== Bos taurus SEPTIN5 (Septin-5) ==

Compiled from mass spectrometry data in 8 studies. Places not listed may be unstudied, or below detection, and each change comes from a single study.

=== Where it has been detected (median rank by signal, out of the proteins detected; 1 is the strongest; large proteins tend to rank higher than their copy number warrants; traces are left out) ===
* cerebral cortex	no. 120 of 1200 (1 study)
* sperm	no. 450 of 2500 (1 study)
* arcuate nucleus	no. 960 of 4300 (1 study)
* anterior pituitary	no. 1100 of 3800 (1 study)
* MDBK cells	no. 1800 of 3100 (1 study)
* MDBK cells (Bos taurus with Caprine alphaherpesvirus 1)	no. 1900 of 3100 (1 study)
* myoblasts	no. 2600 of 4800 (1 study)

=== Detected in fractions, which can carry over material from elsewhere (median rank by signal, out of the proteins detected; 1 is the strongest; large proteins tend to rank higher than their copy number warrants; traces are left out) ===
* endometrium, decellularized extracellular matrix	no. 220 of 1900 (1 study)
* oviduct, decellularized extracellular matrix	no. 370 of 2500 (1 study)
* ovarian cortex, decellularized extracellular matrix	no. 340 of 1900 (1 study)
* ovarian medulla, decellularized extracellular matrix	no. 430 of 2200 (1 study)

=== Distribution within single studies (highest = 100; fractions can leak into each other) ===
* endometrium decellularized extracellular matrix 100, ovarian cortex decellularized extracellular matrix 63, oviduct decellularized extracellular matrix 48, ovarian medulla decellularized extracellular matrix 40

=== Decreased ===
* small extracellular vesicles isolated by ultracentrifugation from foetal bovine serum; heat inactivation after EV depletion vs no heat inactivation: 2.3× (n=3)
* small extracellular vesicles isolated by ultracentrifugation from foetal bovine serum; heat inactivation after EV depletion vs heat inactivation before EV depletion: 3.3× (n=3)

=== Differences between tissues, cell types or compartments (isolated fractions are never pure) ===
* Bos taurus decellularized extracellular matrix; endometrium vs oviduct: 1.8× higher (n=10)